Cse1l – Exportin-2, Mus musculus [Q9ERK4] (entries 1 to 246 of 492)

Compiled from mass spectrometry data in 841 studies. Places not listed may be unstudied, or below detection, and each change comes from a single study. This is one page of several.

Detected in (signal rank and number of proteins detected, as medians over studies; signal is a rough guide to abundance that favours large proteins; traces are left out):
Hoxb8 progenitor cells: #10 of 4800 (1 study)
splenic red pulp macrophages: #16 of 6400 (1 study)
3T3-L1 adipocytes: #15 of 3000 (1 study)
fetal liver HSPCs: #19 of 3800 (1 study)
neocortex: #23 of 5100 (1 study)
blood myeloid cells: #26 of 6000 (1 study)
bone marrow pro/pre-B cells: #22 of 4200 (1 study)
activated T cells: #18 of 2300 (1 study)
intestinal crypt (Paneth cell-enriched): #16 of 1000 (1 study)
CLU177 cells: #34 of 4100 (1 study)
colon secretory progenitor cells: #25 of 1100 (1 study)
intestinal organoids: #55 of 4600 (3 studies, 50 to 380)
splenic CD4+ T cells: #36 of 1700 (1 study)
Hoxb8-derived neutrophils: #56 of 3900 (1 study)
iKras PDAC cells: #68 of 5100 (1 study)
cortical cultures: #52 of 2700 (2 studies, 21 to 83)
cortical cultures (Mus musculus with Human alphaherpesvirus 1): #67 of 4100 (1 study)
preosteoclasts: #79 of 5600 (1 study)
suprachiasmatic nucleus: #46 of 1500 (1 study)
dentate gyrus granule cell layer: #73 of 3700 (1 study)
bone marrow-derived macrophages (Mus musculus with Mycobacterium avium): #60 of 2100 (1 study)
spermatocytes: #110 of 7000 (1 study)
mammary tumor cells: #68 of 2700 (1 study)
B16-F10 cells: #130 of 7400 (1 study)
embryo head: #130 of 7400 (1 study)
gastruloids: #110 of 5000 (1 study)
cornea (Mus musculus with Homo sapiens): #46 of 830 (1 study)
ML-1 cells: #130 of 7000 (1 study)
AML cells: #120 of 5600 (1 study)
Pfa1 cells: #110 of 4100 (1 study)
intestinal smooth muscle: #53 of 960 (1 study)
muscle satellite cells: #91 of 2700 (1 study)
head: #130 of 5800 (1 study)
osteoclasts: #110 of 3400 (1 study)
hippocampal CA pyramidal cell layer: #110 of 3800 (1 study)
granulosa cells: #100 of 3200 (1 study)
glomerular endothelial cells: #120 of 4000 (1 study)
spleen T cells: #110 of 3300 (1 study)
LLC cells: #150 of 5500 (1 study)
B16 cells: #160 of 5600 (1 study)
kidney medullary cells: #140 of 4200 (1 study)
immortalized macrophages: #150 of 4900 (1 study)
NCU10K cells: #130 of 3600 (1 study)
somites: #200 of 7500 (1 study)
KPK cells: #140 of 3700 (1 study)
mixed forebrain culture: #130 of 3300 (1 study)
MH22a cells: #180 of 6300 (1 study)
anterior presomitic mesoderm: #200 of 7500 (1 study)
spinal cord neural stem cells: #170 of 5400 (1 study)
N9 microglia: #190 of 6300 (1 study)
spleen B cells: #180 of 5900 (2 studies, 43 to 320)
hippocampal slice culture: #100 of 1800 (1 study)
Ba/F3 cells: #170 of 4900 (3 studies, 120 to 270)
spinal cord stem cell cultures: #170 of 4900 (1 study)
B cells: #190 of 6000 (3 studies, 92 to 600)
posterior presomitic mesoderm: #210 of 7400 (1 study)
LM3 cells: #200 of 5800 (1 study)
lung tumor-derived cells: #110 of 1800 (1 study)
J774A.1 cells (Mus musculus with Mycobacterium smegmatis): #56 of 430 (1 study)
activated B cells: #240 of 7800 (2 studies, 170 to 300)
mIMCD-3 cells: #200 of 5100 (2 studies, 68 to 320)
lymph node T cells: #230 of 7000 (1 study)
mesangial cells: #170 of 3500 (1 study)
immortalized bone marrow-derived macrophages: #190 of 4400 (5 studies, 19 to 440)
NSC-34 cells: #250 of 6300 (1 study)
embryonic stem cells: #220 of 4900 (26 studies, middle half 97 to 350)
neural stem cells: #190 of 3600 (4 studies, 52 to 780)
superior mesenteric artery: #160 of 2400 (1 study)
NIH-3T3 cells: #220 of 4300 (7 studies, 25 to 500)
spermatogonia: #260 of 5900 (2 studies, 170 to 350)
round spermatids: #260 of 6100 (2 studies, 180 to 340)
peritoneal macrophages: #290 of 6800 (1 study)
distal colon: #270 of 6000 (1 study)
KP-1 cells: #210 of 3600 (1 study)
retinal progenitor cells: #240 of 4700 (1 study)
preMegE bone marrow progenitors: #240 of 4200 (1 study)
proximal colon: #280 of 5900 (1 study)
MEF cells: #260 of 5100 (1 study)
BMA3.1A7 cells: #280 of 5500 (1 study)
fibroblasts: #310 of 6400 (2 studies, 160 to 450)
back skin: #230 of 3600 (1 study)
testis: #270 of 4800 (10 studies, middle half 140 to 310)
preCFU-E bone marrow progenitors: #260 of 4400 (1 study)
embryo: #290 of 5400 (2 studies, 92 to 490)
RAW264.7 cells (Mus musculus with Streptococcus suis): #210 of 2800 (1 study)
mini-oocytes: #320 of 6000 (1 study)
spinal cord macrophages: #380 of 8400 (1 study)
pancreatic epithelial cells: #320 of 5400 (1 study)
MutuDC cells: #350 of 6400 (1 study)
blood progenitor cells: #390 of 8300 (1 study)
neural progenitor cells: #210 of 2400 (3 studies, 100 to 280)
lens fiber cells: #220 of 2300 (1 study)
Th2 cells: #380 of 7200 (2 studies, 190 to 580)
bone marrow monocytes: #290 of 4100 (1 study)
CGR8 cells: #360 of 6000 (1 study)
retina: #250 of 3000 (15 studies, middle half 180 to 610)
primary myoblasts: #330 of 5000 (2 studies, 40 to 620)
pluripotent stem cells: #390 of 7000 (1 study)
ovary: #390 of 6900 (2 studies, 370 to 410)
MPC3 cells: #240 of 2500 (1 study)
cytotoxic T cells: #390 of 6600 (5 studies, 29 to 440)
liver endothelial cells: #310 of 4100 (1 study)
thymus: #430 of 7800 (3 studies, 310 to 650)
kidney (Mus musculus with Mouse kidney parvovirus): #220 of 2100 (1 study)
intestinal epithelial cells: #420 of 7300 (1 study)
CD4+ T cells: #390 of 6100 (9 studies, middle half 210 to 530)
intestinal villus: #160 of 1000 (1 study)
E0771 cells: #390 of 6000 (1 study)
dendritic cells: #120 of 560 (1 study)
tail tendon: #250 of 2300 (1 study)
naive CD4+ T cells: #310 of 3500 (4 studies, 140 to 430)
activated splenocytes: #380 of 5000 (1 study)
rectus femoris muscle: #280 of 2700 (1 study)
forepaw: #320 of 3500 (1 study)
2-cell embryo: #240 of 1800 (2 studies, 190 to 290)
J774A.1 cells: #320 of 3200 (2 studies, 29 to 610)
late 2-cell embryo: #410 of 5200 (2 studies, 380 to 440)
blastocyst: #370 of 4200 (5 studies, 36 to 1400)
midbrain: #410 of 5100 (1 study)
MII oocytes: #420 of 5200 (3 studies, 290 to 450)
ileum: #370 of 3800 (2 studies, 240 to 500)
embryonic fibroblasts: #420 of 5000 (25 studies, middle half 160 to 610)
lung adenocarcinoma cells: #440 of 5500 (1 study)
spleen: #480 of 6300 (12 studies, middle half 360 to 760)
cardiac outflow tract: #480 of 6200 (1 study)
lens: #340 of 3100 (2 studies, 330 to 340)
alveolar type 2 cells: #370 of 3700 (1 study)
C2C12 cells: #520 of 7200 (1 study)
embryonic cerebral cortex: #480 of 6200 (2 studies, 340 to 620)
8-cell embryo: #270 of 1900 (4 studies, 160 to 380)
BV-2 cells: #480 of 6000 (5 studies, 84 to 800)
late 1-cell embryo: #450 of 5200 (2 studies, 410 to 480)
4-cell embryo: #260 of 1700 (4 studies, 230 to 350)
skin fibroblasts: #460 of 5400 (1 study)
TtT/GF cells: #280 of 2000 (1 study)
T cells: #450 of 5100 (4 studies, 310 to 600)
1-cell embryo: #280 of 2000 (2 studies, 250 to 320)
nucleus accumbens: #370 of 3400 (2 studies, 160 to 590)
morula: #320 of 2400 (4 studies, 260 to 1600)
RAW264.7 cells: #460 of 4900 (5 studies, 310 to 730)
hepatocellular carcinoma tumor: #220 of 1100 (1 study)
reprogrammed hepatocytes: #410 of 3800 (1 study)
lymph node fibroblastic reticular cells: #350 of 2800 (1 study)
tenocytes: #530 of 6200 (1 study)
podocytes: #500 of 5500 (2 studies, 140 to 850)
CD8+ T cells: #550 of 6500 (14 studies, middle half 380 to 830)
CT26 cells: #310 of 2100 (1 study)
cortical neurons (Mus musculus with West Nile virus): #480 of 4800 (1 study)
full-grown oocytes: #390 of 3200 (2 studies, 230 to 540)
hepatoma cells: #640 of 8600 (1 study)
cortical neurons: #480 of 4900 (9 studies, middle half 150 to 540)
germinal vesicle oocytes: #430 of 3800 (2 studies, 420 to 430)
primary neurons: #500 of 5000 (2 studies, 160 to 840)
glomeruli: #700 of 9700 (1 study)
T-cell blasts: #460 of 4100 (1 study)
thalamus: #510 of 5200 (2 studies, 500 to 530)
bEnd.3 cells: #520 of 5300 (2 studies, 320 to 740)
IMG microglial cells: #640 of 7700 (2 studies, 550 to 730)
forebrain excitatory neurons: #500 of 4700 (1 study)
muscle: #430 of 3500 (3 studies, 240 to 510)
cortex: #540 of 5400 (2 studies, 530 to 560)
pre-B cells: #400 of 3000 (2 studies, 7 to 800)
heart infarct border zone: #400 of 2900 (1 study)
lung tumor: #530 of 5000 (2 studies, 400 to 670)
lung fibroblasts: #640 of 7100 (1 study)
Neuro-2a cells: #550 of 5200 (4 studies, 330 to 1400)
Pfa1 embryonic fibroblasts: #340 of 1900 (1 study)
Hoxb8-FL cells: #400 of 2600 (1 study)
metaphase II oocytes: #320 of 1600 (1 study)
diaphragm: #630 of 6100 (1 study)
liver sinusoidal endothelial cells: #650 of 6500 (1 study)
extensor digitorum longus muscle: #490 of 3400 (2 studies, 330 to 640)
triceps brachii muscle: #370 of 2000 (1 study)
hypothalamus: #520 of 3900 (9 studies, middle half 370 to 820)
oocytes: #380 of 2000 (7 studies, 190 to 1000)
activated CD4+ T cells: #580 of 4600 (2 studies, 450 to 710)
prefrontal cortex: #640 of 5600 (4 studies, 460 to 680)
leukemia stem cells: #670 of 6100 (2 studies, 290 to 1100)
cortical astrocytes: #540 of 3900 (2 studies, 350 to 730)
muscle stem cells: #670 of 5900 (2 studies, 460 to 880)
neural retina: #700 of 6200 (2 studies, 360 to 1000)
AML12 cells: #580 of 4100 (3 studies, 470 to 640)
γδT17 cells: #710 of 6100 (1 study)
kidney tubules: #720 of 6100 (2 studies, 160 to 1300)
flexor digitorum brevis muscle: #380 of 1700 (1 study)
lung neutrophils: #600 of 4000 (2 studies, 120 to 1100)
peripheral nerve: #520 of 2900 (1 study)
Y1 cells: #560 of 3400 (1 study)
Hoxb8-derived macrophages: #690 of 5100 (2 studies, 39 to 1300)
reticulocytes: #430 of 2000 (1 study)
naive CD8+ T cells: #640 of 4300 (1 study)
forebrain: #860 of 7600 (1 study)
ventral mesencephalon: #380 of 1500 (1 study)
colon crypt stem cells: #400 of 1600 (1 study)
pancreatic cancer organoids: #710 of 5100 (1 study)
olfactory bulb: #610 of 3600 (3 studies, 270 to 1400)
lineage-negative bone marrow cells: #640 of 4000 (1 study)
brain: #710 of 5000 (43 studies, middle half 470 to 1100)
gastric epithelial cells: #670 of 4400 (1 study)
frontal cortex: #750 of 5400 (2 studies, 140 to 1400)
microglia: #770 of 5600 (10 studies, middle half 530 to 1000)
colon: #610 of 3400 (11 studies, middle half 250 to 990)
bone marrow neutrophils: #670 of 4000 (3 studies, 450 to 1100)
bone marrow inflammatory monocytes: #860 of 6700 (1 study)
ventral tegmental area: #600 of 3200 (1 study)
medial forebrain bundle: #410 of 1500 (1 study)
calvaria: #730 of 4600 (1 study)
bone marrow-derived macrophages: #710 of 4300 (12 studies, middle half 350 to 1100)
kidney glomerulus: #1000 of 8800 (1 study)
forearm bone: #860 of 6400 (1 study)
cardiomyocytes: #680 of 3900 (2 studies, 200 to 1200)
quadriceps muscle: #620 of 3100 (3 studies, 330 to 850)
colon absorptive progenitor cells: #450 of 1600 (1 study)
natural killer cells: #760 of 4600 (2 studies, 570 to 950)
blood basophils: #690 of 3700 (1 study)
motor cortex: #520 of 2100 (1 study)
bone marrow: #760 of 4400 (4 studies, 510 to 880)
peritoneal mast cells: #790 of 4700 (1 study)
peritoneal exudate cells: #790 of 4700 (1 study)
gastrocnemius muscle: #640 of 3100 (6 studies, 130 to 950)
hippocampal neurons: #1000 of 7300 (2 studies, 830 to 1200)
small cell lung cancer cells: #900 of 5700 (1 study)
pelvis: #930 of 6100 (1 study)
bone marrow stromal cells: #340 of 800 (1 study)
corpus callosum: #860 of 5100 (2 studies, 670 to 1100)
pericytes: #870 of 5000 (1 study)
EpH4 cells: #520 of 1800 (1 study)
heart left ventricle: #670 of 2900 (7 studies, 320 to 1600)
MIN6 cells: #940 of 5600 (2 studies, 380 to 1500)
femur: #980 of 6200 (1 study)
induced regulatory T cells: #770 of 3800 (1 study)
cornea: #400 of 1000 (2 studies, 40 to 760)
rod photoreceptors: #410 of 1100 (1 study)
cerebellum: #850 of 4400 (10 studies, middle half 550 to 1200)
cerebral cortex: #870 of 4500 (15 studies, middle half 490 to 1000)
paw skin: #1100 of 6900 (2 studies, 820 to 1300)
cortico-hippocampal neurons: #800 of 3800 (1 study)
kidney: #940 of 5200 (24 studies, middle half 710 to 1300)
mast cells: #1100 of 6600 (1 study)
skeletal muscle: #750 of 3300 (15 studies, middle half 590 to 920)
medial prefrontal cortex: #650 of 2400 (1 study)
colon epithelial cells: #910 of 4700 (5 studies, 130 to 1500)
colon enterocytes: #520 of 1500 (1 study)
jejunum: #980 of 5400 (3 studies, 930 to 2700)
oocytes and preimplantation embryos: #680 of 2600 (1 study)
gonadal white adipocytes: #1200 of 7600 (1 study)